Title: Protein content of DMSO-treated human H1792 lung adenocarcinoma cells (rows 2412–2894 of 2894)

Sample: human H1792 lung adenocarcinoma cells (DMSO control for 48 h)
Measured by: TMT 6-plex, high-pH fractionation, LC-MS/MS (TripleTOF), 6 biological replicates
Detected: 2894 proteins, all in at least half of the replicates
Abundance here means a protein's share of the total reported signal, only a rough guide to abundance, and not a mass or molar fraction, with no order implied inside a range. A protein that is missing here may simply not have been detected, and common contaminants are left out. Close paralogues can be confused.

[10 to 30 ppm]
Gene,Protein id,Protein
AARS2,Q5JTZ9,"Alanine--tRNA ligase, mitochondrial"
ACSS2,Q9NR19,"Acetyl-coenzyme A synthetase, cytoplasmic"
ADGRE5,P48960,Adhesion G protein-coupled receptor E5
ADPRS,Q9NX46,ADP-ribosylhydrolase ARH3
APOBEC3A/APOBEC3B,P31941,DNA dC->dU-editing enzyme APOBEC-3A
ARFGAP2,Q8N6H7,ADP-ribosylation factor GTPase-activating protein 2
ARFGEF1,Q9Y6D6,Brefeldin A-inhibited guanine nucleotide-exchange protein 1
ARL6IP4,Q66PJ3,ADP-ribosylation factor-like protein 6-interacting protein 4
BAX,Q07812,Apoptosis regulator BAX
CIT,O14578,Citron Rho-interacting kinase
CTCF,P49711,Transcriptional repressor CTCF
CTSZ,Q9UBR2,Cathepsin Z
ERICH1,Q86X53,Glutamate-rich protein 1
EXOSC3,Q9NQT5,Exosome complex component RRP40
FANCI,Q9NVI1,Fanconi anemia group I protein
FHIP2A,Q5W0V3,FHF complex subunit HOOK interacting protein 2A
GTF3C2,Q8WUA4,General transcription factor 3C polypeptide 2
INTS3,Q68E01,Integrator complex subunit 3
KAT2A/KAT2B,Q92830,Histone acetyltransferase KAT2A
KIF1C,O43896,Kinesin-like protein KIF1C
LAMC1,P11047,Laminin subunit gamma-1
LANCL1,O43813,Glutathione S-transferase LANCL1
MCEE,Q96PE7,"Methylmalonyl-CoA epimerase, mitochondrial"
MCRIP1,C9JLW8,Mapk-regulated corepressor-interacting protein 1
MPST,P25325,3-mercaptopyruvate sulfurtransferase
MYO6,Q9UM54,Unconventional myosin-VI
NT5E,P21589,5'-nucleotidase
PACS1,Q6VY07,Phosphofurin acidic cluster sorting protein 1
PARVA,Q9NVD7,Alpha-parvin
PI4K2A,Q9BTU6,Phosphatidylinositol 4-kinase type 2-alpha
PTCD1,O75127,"Pentatricopeptide repeat-containing protein 1, mitochondrial"
RBMS1/RBMS3/RBMS2,P29558,"RNA-binding motif, single-stranded-interacting protein 1"
RFC5,P40937,Replication factor C subunit 5
RNASET2,O00584,Ribonuclease T2
SAP30BP,Q9UHR5,SAP30-binding protein
SEC24A,O95486,Protein transport protein Sec24A
SQSTM1,Q13501,Sequestosome-1
SUMF2,Q8NBJ7,Inactive C-alpha-formylglycine-generating enzyme 2
UBFD1,O14562,Ubiquitin domain-containing protein UBFD1
UHRF1,Q96T88,E3 ubiquitin-protein ligase UHRF1
UNC45A,Q9H3U1,Protein unc-45 homolog A
WDR44,Q5JSH3,WD repeat-containing protein 44
WDR75,Q8IWA0,WD repeat-containing protein 75
ZNF598,Q86UK7,E3 ubiquitin-protein ligase ZNF598

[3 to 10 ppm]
Symbol,Accession,Name
AACS,Q86V21,Acetoacetyl-CoA synthetase
ABRACL,Q9P1F3,Costars family protein ABRACL
ACAD9,Q9H845,"Complex I assembly factor ACAD9, mitochondrial"
ACSL1,P33121,Long-chain-fatty-acid--CoA ligase 1
ADD1,P35611,Alpha-adducin
AFG2A,Q8NB90,ATPase family gene 2 protein homolog A
AFG3L2,Q9Y4W6,Mitochondrial inner membrane m-AAA protease component AFG3L2
AGAP3,Q96P47,"Arf-GAP with GTPase, ANK repeat and PH domain-containing protein 3"
AGTRAP,Q6RW13,Type-1 angiotensin II receptor-associated protein
AK6,Q9Y3D8,Adenylate kinase isoenzyme 6
ALCAM,Q13740,CD166 antigen
ALDH1L2/ALDH1L1,Q3SY69,Mitochondrial 10-formyltetrahydrofolate dehydrogenase
ALKBH5,Q6P6C2,RNA demethylase ALKBH5
AP1S2,P56377,AP-1 complex subunit sigma-2
APPL1,Q9UKG1,DCC-interacting protein 13-alpha
ARHGEF2,Q92974,Rho guanine nucleotide exchange factor 2
ARL8B/ARL8A,Q9NVJ2,ADP-ribosylation factor-like protein 8B
ARPC1A,Q92747,Actin-related protein 2/3 complex subunit 1A
ARRB1,P49407,Beta-arrestin-1
ASAH1,Q13510,Acid ceramidase
ASDURF,L0R819,ASNSD1 upstream open reading frame protein
ATAD3B,Q5T9A4,ATPase family AAA domain-containing protein 3B
ATG9A,Q7Z3C6,Autophagy-related protein 9A
ATM,Q13315,Serine-protein kinase ATM
ATP6AP1,Q15904,V-type proton ATPase subunit S1
ATP6V0D1,P61421,V-type proton ATPase subunit d 1
ATP6V1C1,P21283,V-type proton ATPase subunit C 1
ATXN2,Q99700,Ataxin-2
B3GAT3/B3GAT2,O94766,Galactosylgalactosylxylosylprotein 3-beta-glucuronosyltransferase 3
BABAM1,Q9NWV8,BRISC and BRCA1-A complex member 1
BRCC3,P46736,Lys-63-specific deubiquitinase BRCC36
BRD3,Q15059,Bromodomain-containing protein 3
BTAF1,O14981,TATA-binding protein-associated factor 172
C17orf75,Q9HAS0,Protein Njmu-R1
C9orf78,Q9NZ63,Splicing factor C9orf78
CAMSAP2,Q08AD1,Calmodulin-regulated spectrin-associated protein 2
CASP6,P55212,Caspase-6
CAVIN2,O95810,Caveolae-associated protein 2
CBS,P35520,Cystathionine beta-synthase
CBX2,Q14781,Chromobox protein homolog 2
CCDC9,Q9Y3X0,Coiled-coil domain-containing protein 9
CCNL1,Q9UK58,Cyclin-L1
CDC73,Q6P1J9,Parafibromin
CDK2,P24941,Cyclin-dependent kinase 2
CDK7,P50613,Cyclin-dependent kinase 7
CENPV,Q7Z7K6,Centromere protein V
CHM,P24386,Rab proteins geranylgeranyltransferase component A 1
CIP2A,Q8TCG1,Protein CIP2A
CKAP4,Q07065,Cytoskeleton-associated protein 4
CKB,P12277,Creatine kinase B-type
CMSS1,Q9BQ75,Protein CMSS1
COA7,Q96BR5,Cytochrome c oxidase assembly factor 7
COL3A1,P02461,Collagen alpha-1(III) chain
COL5A1,P20908,Collagen alpha-1(V) chain
COMT,P21964,Catechol O-methyltransferase
COPS7A,Q9UBW8,COP9 signalosome complex subunit 7a
COQ8B,Q96D53,"Atypical kinase COQ8B, mitochondrial"
CPD,O75976,Carboxypeptidase D
CPT1A,P50416,"Carnitine O-palmitoyltransferase 1, liver isoform"
CWC27,Q6UX04,Spliceosome-associated protein CWC27 homolog
DARS2,Q6PI48,"Aspartate--tRNA ligase, mitochondrial"
DAXX,Q9UER7,Death domain-associated protein 6
DCTN5,Q9BTE1,Dynactin subunit 5
DCTPP1,Q9H773,dCTP pyrophosphatase 1
DDX10,Q13206,Probable ATP-dependent RNA helicase DDX10
DDX51,Q8N8A6,ATP-dependent RNA helicase DDX51
DHX30,Q7L2E3,ATP-dependent RNA helicase DHX30
DHX36,Q9H2U1,ATP-dependent DNA/RNA helicase DHX36
DIAPH2,O60879,Protein diaphanous homolog 2
DNAJA3,Q96EY1,"DnaJ homolog subfamily A member 3, mitochondrial"
DNTTIP2,Q5QJE6,Deoxynucleotidyltransferase terminal-interacting protein 2
DPF2,Q92785,Zinc finger protein ubi-d4
DPM1,O60762,Dolichol-phosphate mannosyltransferase subunit 1
DTNA,Q9Y4J8,Dystrobrevin alpha
ECHDC1,Q9NTX5,Ethylmalonyl-CoA decarboxylase
EDC3,Q96F86,Enhancer of mRNA-decapping protein 3
EIF2AK4,Q9P2K8,eIF-2-alpha kinase GCN2
EIF2D,P41214,Eukaryotic translation initiation factor 2D
EIF4A2,Q14240,Eukaryotic initiation factor 4A-II
ELMO2,Q96JJ3,Engulfment and cell motility protein 2
ELP3,Q9H9T3,Elongator complex protein 3
ELP4,Q96EB1,Elongator complex protein 4
EMC1,Q8N766,ER membrane protein complex subunit 1
EPN1,Q9Y6I3,Epsin-1
EPS15L1,Q9UBC2,Epidermal growth factor receptor substrate 15-like 1
ERCC2,P18074,General transcription and DNA repair factor IIH helicase subunit XPD
ETHE1,O95571,"Persulfide dioxygenase ETHE1, mitochondrial"
EXOSC5,Q9NQT4,Exosome complex component RRP46
FAM107B,Q9H098,Protein FAM107B
FAM3C,Q92520,Protein FAM3C
FANCD2,Q9BXW9,Fanconi anemia group D2 protein
FBXL18,Q96ME1,F-box/LRR-repeat protein 18
FBXO2,Q9UK22,F-box only protein 2
FCF1,Q9Y324,rRNA-processing protein FCF1 homolog
FLOT2,Q14254,Flotillin-2
FLYWCH2,Q96CP2,FLYWCH family member 2
FNBP1L,Q5T0N5,Formin-binding protein 1-like
FNTA,P49354,Protein farnesyltransferase/geranylgeranyltransferase type-1 subunit alpha
GAR1,Q9NY12,H/ACA ribonucleoprotein complex subunit 1
GINS4,Q9BRT9,DNA replication complex GINS protein SLD5
GIT2,Q14161,ARF GTPase-activating protein GIT2
GLMN,Q92990,Glomulin
GNB1,P62873,Guanine nucleotide-binding protein G(I)/G(S)/G(T) subunit beta-1
GNE,Q9Y223,Bifunctional UDP-N-acetylglucosamine 2-epimerase/N-acetylmannosamine kinase
GOLM1,Q8NBJ4,Golgi membrane protein 1
GSDMD,P57764,Gasdermin-D
GSK3A/GSK3B,P49840,Glycogen synthase kinase-3 alpha
GSTZ1,O43708,Maleylacetoacetate isomerase
GTF2A1,P52655,Transcription initiation factor IIA subunit 1
GTF3C3,Q9Y5Q9,General transcription factor 3C polypeptide 3
GTF3C5,Q9Y5Q8,General transcription factor 3C polypeptide 5
H3-3A/H3-5,P84243,Histone H3.3
HACL1,Q9UJ83,2-hydroxyacyl-CoA lyase 1
HARS2,P49590,"Histidine--tRNA ligase, mitochondrial"
HERC1,Q15751,Probable E3 ubiquitin-protein ligase HERC1
HSPA4L,O95757,Heat shock 70 kDa protein 4L
HSPG2,P98160,Basement membrane-specific heparan sulfate proteoglycan core protein
IAH1,Q2TAA2,Isoamyl acetate-hydrolyzing esterase 1 homolog
IGBP1/IGBP1C,P78318,Immunoglobulin-binding protein 1
INPPL1,O15357,"Phosphatidylinositol 3,4,5-trisphosphate 5-phosphatase 2"
INTS1,Q8N201,Integrator complex subunit 1
INTS9,Q9NV88,Integrator complex subunit 9
IRF2BP2,Q7Z5L9,Interferon regulatory factor 2-binding protein 2
IRGQ,Q8WZA9,Immunity-related GTPase family Q protein
ISOC2,Q96AB3,Isochorismatase domain-containing protein 2
ISYNA1,Q9NPH2,Inositol-3-phosphate synthase 1
ITPRID2,P28290,Protein ITPRID2
KIF21A,Q7Z4S6,Kinesin-like protein KIF21A
KIFAP3,Q92845,Kinesin-associated protein 3
KTN1,Q86UP2,Kinectin
LAMB1,P07942,Laminin subunit beta-1
LEO1,Q8WVC0,RNA polymerase-associated protein LEO1
LETM1,O95202,Mitochondrial proton/calcium exchanger protein
LIMCH1,Q9UPQ0,LIM and calponin homology domains-containing protein 1
LMCD1,Q9NZU5,LIM and cysteine-rich domains protein 1
LMO7,Q8WWI1,LIM domain only protein 7
LNPEP,Q9UIQ6,Leucyl-cystinyl aminopeptidase
LPIN1,Q14693,Phosphatidate phosphatase LPIN1
LRRC20,Q8TCA0,Leucine-rich repeat-containing protein 20
LRRC41,Q15345,Leucine-rich repeat-containing protein 41
LSM12,Q3MHD2,Protein LSM12
LSS,P48449,Lanosterol synthase
LTBP1,Q14766,Latent-transforming growth factor beta-binding protein 1
MAIP1,Q8WWC4,"m-AAA protease-interacting protein 1, mitochondrial"
MAP3K20,Q9NYL2,Mitogen-activated protein kinase kinase kinase 20
MAPK14,Q16539,Mitogen-activated protein kinase 14
MBD3,O95983,Methyl-CpG-binding domain protein 3
MCCC1,Q96RQ3,"Methylcrotonoyl-CoA carboxylase subunit alpha, mitochondrial"
MCM3AP,O60318,Germinal-center associated nuclear protein
MECR,Q9BV79,"Enoyl-[acyl-carrier-protein] reductase, mitochondrial"
MEF2D,Q14814,Myocyte-specific enhancer factor 2D
METTL13,Q8N6R0,eEF1A lysine and N-terminal methyltransferase
MFGE8,Q08431,Lactadherin
MICU1,Q9BPX6,"Calcium uptake protein 1, mitochondrial"
MID1,O15344,E3 ubiquitin-protein ligase Midline-1
MIPEP,Q99797,Mitochondrial intermediate peptidase
MLKL,Q8NB16,Mixed lineage kinase domain-like protein
MON1B,Q7L1V2,Vacuolar fusion protein MON1 homolog B
MRPL10,Q7Z7H8,Large ribosomal subunit protein uL10m
MRPL14,Q6P1L8,Large ribosomal subunit protein uL14m
MRPL28,Q13084,Large ribosomal subunit protein bL28m
MRPL44,Q9H9J2,Large ribosomal subunit protein mL44
MSH2,P43246,DNA mismatch repair protein Msh2
MT1X/MT2A/MT1G/…,P80297,Metallothionein-1X
MTA1,Q13330,Metastasis-associated protein MTA1
MTMR2,Q13614,"Phosphatidylinositol-3,5-bisphosphate 3-phosphatase MTMR2"
MTR,Q99707,Methionine synthase
MYL6B,P14649,Myosin light chain 6B
MYO5A,Q9Y4I1,Unconventional myosin-Va
MYO9B,Q13459,Unconventional myosin-IXb
NACC1,Q96RE7,Nucleus accumbens-associated protein 1
NADSYN1,Q6IA69,Glutamine-dependent NAD(+) synthetase
NCAPG2,Q86XI2,Condensin-2 complex subunit G2
NCDN,Q9UBB6,Neurochondrin
NCOR1,O75376,Nuclear receptor corepressor 1
NEB,P20929,Nebulin
NECAP2,Q9NVZ3,Adaptin ear-binding coat-associated protein 2
NEDD4L,Q96PU5,E3 ubiquitin-protein ligase NEDD4-like
NELFB,Q8WX92,Negative elongation factor B
NEUROD2,Q15784,Neurogenic differentiation factor 2
NFKB1,P19838,Nuclear factor NF-kappa-B p105 subunit
NFKB2,Q00653,Nuclear factor NF-kappa-B p100 subunit
NFS1,Q9Y697,Cysteine desulfurase
NID1,P14543,Nidogen-1
NIFK,Q9BYG3,MKI67 FHA domain-interacting nucleolar phosphoprotein
NLE1,Q9NVX2,Notchless protein homolog 1
NMNAT1,Q9HAN9,Nicotinamide/nicotinic acid mononucleotide adenylyltransferase 1
NMT2,O60551,Glycylpeptide N-tetradecanoyltransferase 2
NPEPL1,Q8NDH3,Probable aminopeptidase NPEPL1
NR0B1,P51843,Nuclear receptor subfamily 0 group B member 1
NT5C,Q8TCD5,"5'(3')-deoxyribonucleotidase, cytosolic type"
NUBP2,Q9Y5Y2,Cytosolic Fe-S cluster assembly factor NUBP2
NUDCD3,Q8IVD9,NudC domain-containing protein 3
NUDT8,Q8WV74,Mitochondrial coenzyme A diphosphatase NUDT8
NUMBL,Q9Y6R0,Numb-like protein
NUP58,Q9BVL2,Nucleoporin p58/p45
NUTF2,P61970,Nuclear transport factor 2
ORC3,Q9UBD5,Origin recognition complex subunit 3
OXCT1,P55809,"Succinyl-CoA:3-ketoacid coenzyme A transferase 1, mitochondrial"
P3H3,Q8IVL6,Prolyl 3-hydroxylase 3
PACSIN3,Q9UKS6,Protein kinase C and casein kinase substrate in neurons protein 3
PAIP1,Q9H074,Polyadenylate-binding protein-interacting protein 1
PALD1,Q9ULE6,Paladin
PAPSS1,O43252,Bifunctional 3'-phosphoadenosine 5'-phosphosulfate synthase 1
PBDC1,Q9BVG4,Protein PBDC1
PBRM1,Q86U86,Protein polybromo-1
PEA15,Q15121,Astrocytic phosphoprotein PEA-15
PELO,Q9BRX2,Protein pelota homolog
PIGS,Q96S52,GPI-anchor transamidase component PIGS
PIK3R4,Q99570,Phosphoinositide 3-kinase regulatory subunit 4
PLEKHG4,Q58EX7,Puratrophin-1
PLS1,Q14651,Plastin-1
PMPCB,O75439,Mitochondrial-processing peptidase subunit beta
POGLUT2,Q6UW63,Protein O-glucosyltransferase 2
POLE4,Q9NR33,DNA polymerase epsilon subunit 4
POLR1B,Q9H9Y6,DNA-directed RNA polymerase I subunit RPA2
POLR3A,O14802,DNA-directed RNA polymerase III subunit RPC1
POLR3C,Q9BUI4,DNA-directed RNA polymerase III subunit RPC3
POP7,O75817,Ribonuclease P protein subunit p20
PPHLN1,Q8NEY8,Periphilin-1
PPIL3,Q9H2H8,Peptidyl-prolyl cis-trans isomerase-like 3
PPM1F,P49593,Protein phosphatase 1F
PPP1R18,Q6NYC8,Phostensin
PPP1R2/PPP1R2B,P41236,Protein phosphatase inhibitor 2
PPP1R9B,Q96SB3,Neurabin-2
PPP4R1,Q8TF05,Serine/threonine-protein phosphatase 4 regulatory subunit 1
PRKAG1,P54619,5'-AMP-activated protein kinase subunit gamma-1
PRKRA,O75569,Interferon-inducible double-stranded RNA-dependent protein kinase activator A
PRMT3,O60678,Protein arginine N-methyltransferase 3
PRRC2A,P48634,Protein PRRC2A
PRXL2A,Q9BRX8,Peroxiredoxin-like 2A
PSMF1,Q92530,Proteasome inhibitor PI31 subunit
PTK2,Q05397,Focal adhesion kinase 1
PTPN14,Q15678,Tyrosine-protein phosphatase non-receptor type 14
PTPN23,Q9H3S7,Tyrosine-protein phosphatase non-receptor type 23
PTRH1,Q86Y79,Peptidyl-tRNA hydrolase
PTRH2,Q9Y3E5,"Peptidyl-tRNA hydrolase 2, mitochondrial"
PUDP,Q08623,Pseudouridine-5'-phosphatase
PXK,Q7Z7A4,PX domain-containing protein kinase-like protein
PYGO2,Q9BRQ0,Pygopus homolog 2
QKI,Q96PU8,KH domain-containing RNA-binding protein QKI
RABEPK,Q7Z6M1,Rab9 effector protein with kelch motifs
RAD9A,Q99638,Cell cycle checkpoint control protein RAD9A
RBM34,P42696,RNA-binding protein 34
RBM6,P78332,RNA-binding protein 6
RBMXL1,Q96E39,"RNA binding motif protein, X-linked-like-1"
RCL1,Q9Y2P8,RNA 3'-terminal phosphate cyclase-like protein
RCOR1,Q9UKL0,REST corepressor 1
RELCH,Q9P260,RAB11-binding protein RELCH
REPS1,Q96D71,RalBP1-associated Eps domain-containing protein 1
RGS10,O43665,Regulator of G-protein signaling 10
RIMOC1,A6NDU8,RAB7A-interacting MON1-CCZ1 complex subunit 1
RIN1,Q13671,Ras and Rab interactor 1
RMC1,Q96DM3,Regulator of MON1-CCZ1 complex
RNASEH2A,O75792,Ribonuclease H2 subunit A
RNASEH2B,Q5TBB1,Ribonuclease H2 subunit B
RNF126,Q9BV68,E3 ubiquitin-protein ligase RNF126
RPN2,P04844,Dolichyl-diphosphooligosaccharide--protein glycosyltransferase subunit 2
RPRD1A,Q96P16,Regulation of nuclear pre-mRNA domain-containing protein 1A
RPRD2,Q5VT52,Regulation of nuclear pre-mRNA domain-containing protein 2
RRP1B,Q14684,Ribosomal RNA processing protein 1 homolog B
RRP36,Q96EU6,Ribosomal RNA processing protein 36 homolog
RSL24D1,Q9UHA3,Probable ribosome biogenesis protein RLP24
RSRC1,Q96IZ7,Serine/Arginine-related protein 53
SAAL1,Q96ER3,Protein SAAL1
SAMD4B,Q5PRF9,Protein Smaug homolog 2
SAMD9,Q5K651,Sterile alpha motif domain-containing protein 9
SAMD9L,Q8IVG5,Sterile alpha motif domain-containing protein 9-like
SCAMP3,O14828,Secretory carrier-associated membrane protein 3
SCRIB,Q14160,Protein scribble homolog
SCRN3,Q0VDG4,Secernin-3
SDSL,Q96GA7,Serine dehydratase-like
SEC24B,O95487,Protein transport protein Sec24B
SEC61G,P60059,Protein transport protein Sec61 subunit gamma
SENP3,Q9H4L4,Sentrin-specific protease 3
SERF2,P84101,Small EDRK-rich factor 2
SFXN1,Q9H9B4,Sideroflexin-1
SGSH,P51688,N-sulphoglucosamine sulphohydrolase
SH3BP4,Q9P0V3,SH3 domain-binding protein 4
SHOC2,Q9UQ13,Leucine-rich repeat protein SHOC-2
SIK2,Q9H0K1,Serine/threonine-protein kinase SIK2
SIN3A,Q96ST3,Paired amphipathic helix protein Sin3a
SKIC2,Q15477,Superkiller complex protein 2
SLC16A1,P53985,Monocarboxylate transporter 1
SLC25A13,Q9UJS0,"Electrogenic aspartate/glutamate antiporter SLC25A13, mitochondrial"
SLC7A5/SLC7A7/SLC7A6,Q01650,Large neutral amino acids transporter small subunit 1
SMN1,Q16637,Survival motor neuron protein
SMNDC1,O75940,Survival of motor neuron-related-splicing factor 30
SORBS3,O60504,Vinexin
SPART,Q8N0X7,Spartin
SPEN,Q96T58,Msx2-interacting protein
SREK1,Q8WXA9,Splicing regulatory glutamine/lysine-rich protein 1
SRGAP1,Q7Z6B7,SLIT-ROBO Rho GTPase-activating protein 1
SS18,Q15532,Protein SSXT
STAMBPL1,Q96FJ0,AMSH-like protease
STK24,Q9Y6E0,Serine/threonine-protein kinase 24
STUB1,Q9UNE7,E3 ubiquitin-protein ligase CHIP
SUGP2,Q8IX01,SURP and G-patch domain-containing protein 2
SYNM,O15061,Synemin
SYNPO,Q8N3V7,Synaptopodin
TANC1,Q9C0D5,Protein TANC1
TANGO6,Q9C0B7,Transport and Golgi organization protein 6 homolog
TARBP1,Q13395,tRNA (guanosine(18)-2'-O)-methyltransferase TARBP1
TARS3,A2RTX5,"Threonine--tRNA ligase 2, cytoplasmic"
TBRG4,Q969Z0,FAST kinase domain-containing protein 4
TCF20,Q9UGU0,Transcription factor 20
TCF25,Q9BQ70,Ribosome quality control complex subunit TCF25
TECR,Q9NZ01,Very-long-chain enoyl-CoA reductase
TELO2,Q9Y4R8,Telomere length regulation protein TEL2 homolog
TEX10,Q9NXF1,Testis-expressed protein 10
TGFB1I1,O43294,Transforming growth factor beta-1-induced transcript 1 protein
THAP11,Q96EK4,THAP domain-containing protein 11
TMEM33,P57088,Transmembrane protein 33
TMEM43,Q9BTV4,Transmembrane protein 43
TNFAIP2,Q03169,Tumor necrosis factor alpha-induced protein 2
TOR1A,O14656,Torsin-1A
TRADD,Q15628,Tumor necrosis factor receptor type 1-associated DEATH domain protein
TRAFD1,O14545,TRAF-type zinc finger domain-containing protein 1
TRAPPC8,Q9Y2L5,Trafficking protein particle complex subunit 8
TRIM16,O95361,Tripartite motif-containing protein 16
TRIM47,Q96LD4,E3 ubiquitin-protein ligase TRIM47
TRIP11,Q15643,Thyroid receptor-interacting protein 11
TRRAP,Q9Y4A5,Transformation/transcription domain-associated protein
TRUB1,Q8WWH5,Pseudouridylate synthase TRUB1
TSEN34,Q9BSV6,tRNA-splicing endonuclease subunit Sen34
TTI1,O43156,TELO2-interacting protein 1 homolog
TUBG1/TUBG2,P23258,Tubulin gamma-1 chain
TUBGCP2,Q9BSJ2,Gamma-tubulin complex component 2
TUBGCP3,Q96CW5,Gamma-tubulin complex component 3
TYMP,P19971,Thymidine phosphorylase
UACA,Q9BZF9,Uveal autoantigen with coiled-coil domains and ankyrin repeats
UBAP2,Q5T6F2,Ubiquitin-associated protein 2
UQCC1,Q9NVA1,Ubiquinol-cytochrome c reductase complex assembly factor 1
UQCRC1,P31930,"Cytochrome b-c1 complex subunit 1, mitochondrial"
USF1/USF2,P22415,Upstream stimulatory factor 1
USP11,P51784,Ubiquitin carboxyl-terminal hydrolase 11
USP13,Q92995,Ubiquitin carboxyl-terminal hydrolase 13
USP19,O94966,Ubiquitin carboxyl-terminal hydrolase 19
UTP20,O75691,Small subunit processome component 20 homolog
UTP25,Q68CQ4,U3 small nucleolar RNA-associated protein 25 homolog
UTP3,Q9NQZ2,Something about silencing protein 10
VAC14,Q08AM6,Protein VAC14 homolog
VAMP7,P51809,Vesicle-associated membrane protein 7
VPS11,Q9H270,Vacuolar protein sorting-associated protein 11 homolog
VPS13D,Q5THJ4,Intermembrane lipid transfer protein VPS13D
VPS18,Q9P253,Vacuolar protein sorting-associated protein 18 homolog
VPS33A,Q96AX1,Vacuolar protein sorting-associated protein 33A
VPS41,P49754,Vacuolar protein sorting-associated protein 41 homolog
VPS45,Q9NRW7,Vacuolar protein sorting-associated protein 45
VPS53,Q5VIR6,Vacuolar protein sorting-associated protein 53 homolog
WAC,Q9BTA9,WW domain-containing adapter protein with coiled-coil
WASF2,Q9Y6W5,Actin-binding protein WASF2
WDR55,Q9H6Y2,WD repeat-containing protein 55
WDR59,Q6PJI9,GATOR2 complex protein WDR59
WIZ,O95785,Protein Wiz
WRNIP1,Q96S55,ATPase WRNIP1
XPO4,Q9C0E2,Exportin-4
YTHDC2,Q9H6S0,3'-5' RNA helicase YTHDC2
ZCCHC8,Q6NZY4,Zinc finger CCHC domain-containing protein 8
ZNF622,Q969S3,Cytoplasmic 60S subunit biogenesis factor ZNF622
ZNF687,Q8N1G0,Zinc finger protein 687
ZWILCH,Q9H900,Protein zwilch homolog

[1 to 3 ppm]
Gene,Accession,Description
AFF4,Q9UHB7,AF4/FMR2 family member 4
AGO2/AGO3/AGO4,Q9UKV8,Protein argonaute-2
AP1S1,P61966,AP-1 complex subunit sigma-1A
ATP6V1F,Q16864,V-type proton ATPase subunit F
BAG5,Q9UL15,BAG family molecular chaperone regulator 5
BMP1,P13497,Bone morphogenetic protein 1
BPTF,Q12830,Nucleosome-remodeling factor subunit BPTF
C8orf82,Q6P1X6,UPF0598 protein C8orf82
CAP2,P40123,Adenylyl cyclase-associated protein 2
CARS2,Q9HA77,"Probable cysteine--tRNA ligase, mitochondrial"
CHMP7,Q8WUX9,Charged multivesicular body protein 7
CIC,Q96RK0,Protein capicua homolog
CLK3,P49761,Dual specificity protein kinase CLK3
CLPP,Q16740,"ATP-dependent Clp protease proteolytic subunit, mitochondrial"
CWC22,Q9HCG8,Pre-mRNA-splicing factor CWC22 homolog
DBT,P11182,"Lipoamide acyltransferase component of branched-chain alpha-keto acid dehydrogenase complex, mitochondrial"
DNAJC2,Q99543,DnaJ homolog subfamily C member 2
DPP7,Q9UHL4,Dipeptidyl peptidase 2
DR1,Q01658,Protein Dr1
EFEMP1,Q12805,EGF-containing fibulin-like extracellular matrix protein 1
ENDOG,Q14249,"Endonuclease G, mitochondrial"
ERCC3,P19447,General transcription and DNA repair factor IIH helicase/translocase subunit XPB
F8A1,P23610,40-kDa huntingtin-associated protein
FBXO7,Q9Y3I1,F-box only protein 7
FKBP15,Q5T1M5,FK506-binding protein 15
FKBP8,Q14318,Peptidyl-prolyl cis-trans isomerase FKBP8
GINS2,Q9Y248,DNA replication complex GINS protein PSF2
HIF1AN,Q9NWT6,Hypoxia-inducible factor 1-alpha inhibitor
HS1BP3,Q53T59,HCLS1-binding protein 3
IFRD2,Q12894,Interferon-related developmental regulator 2
INPP5K,Q9BT40,Inositol polyphosphate 5-phosphatase K
KATNA1,O75449,Katanin p60 ATPase-containing subunit A1
L2HGDH,Q9H9P8,"L-2-hydroxyglutarate dehydrogenase, mitochondrial"
MAF1,Q9H063,Repressor of RNA polymerase III transcription MAF1 homolog
MRPS5,P82675,Small ribosomal subunit protein uS5m
MTMR1,Q13613,Phosphatidylinositol-3-phosphate phosphatase MTMR1
NCBP3,Q53F19,Nuclear cap-binding protein subunit 3
NGDN,Q8NEJ9,Neuroguidin
NOP9,Q86U38,Nucleolar protein 9
NSL1,Q96IY1,Kinetochore-associated protein NSL1 homolog
NTPCR,Q9BSD7,Cancer-related nucleoside-triphosphatase
PARP14,Q460N5,Protein mono-ADP-ribosyltransferase PARP14
PBX2/PBX4/PBX1/…,P40425,Pre-B-cell leukemia transcription factor 2
POLD2,P49005,DNA polymerase delta subunit 2
POLR2J3/POLR2J2/POLR2J,Q9H1A7,DNA-directed RNA polymerase II subunit RPB11-b2
PPFIA1/PPFIA2,Q13136,Liprin-alpha-1
PPIP5K2,O43314,Inositol hexakisphosphate and diphosphoinositol-pentakisphosphate kinase 2
RAB11FIP5,Q9BXF6,Rab11 family-interacting protein 5
RABL2B/RABL2A,Q9UNT1,Rab-like protein 2B
ROCK2,O75116,Rho-associated protein kinase 2
SH3GLB2,Q9NR46,Endophilin-B2
SIL1,Q9H173,Nucleotide exchange factor SIL1
SLC25A22,Q9H936,Mitochondrial glutamate carrier 1
SLU7,O95391,Pre-mRNA-splicing factor SLU7
SMARCE1,Q969G3,SWI/SNF-related matrix-associated actin-dependent regulator of chromatin subfamily E member 1
SPOUT1,Q5T280,28S rRNA (uridine-N(3))-methyltransferase
TBK1,Q9UHD2,Serine/threonine-protein kinase TBK1
TFIP11,Q9UBB9,Tuftelin-interacting protein 11
TGFB1,P01137,Transforming growth factor beta-1 proprotein
TGFBRAP1,Q8WUH2,Transforming growth factor-beta receptor-associated protein 1
TRMT1L,Q7Z2T5,tRNA (guanine(27)-N(2))-dimethyltransferase
TRPC4AP,Q8TEL6,Short transient receptor potential channel 4-associated protein
TXNL4A,P83876,Thioredoxin-like protein 4A
UBAC1,Q9BSL1,Ubiquitin-associated domain-containing protein 1
UBAP1,Q9NZ09,Ubiquitin-associated protein 1
URI1,O94763,Unconventional prefoldin RPB5 interactor 1
VIRMA,Q69YN4,Protein virilizer homolog
VPS35L,Q7Z3J2,VPS35 endosomal protein-sorting factor-like
WDR33,Q9C0J8,pre-mRNA 3' end processing protein WDR33

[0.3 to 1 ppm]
Gene,Accession,Protein
ACY1,Q03154,Aminoacylase-1
CCZ1/CCZ1B,P86791,Vacuolar fusion protein CCZ1 homolog
INPP1,P49441,Inositol polyphosphate 1-phosphatase
NAF1,Q96HR8,H/ACA ribonucleoprotein complex non-core subunit NAF1
NIBAN1,Q9BZQ8,Protein Niban 1
POLD3,Q15054,DNA polymerase delta subunit 3
PRRC2B,Q5JSZ5,Protein PRRC2B
PYM1,Q9BRP8,Partner of Y14 and mago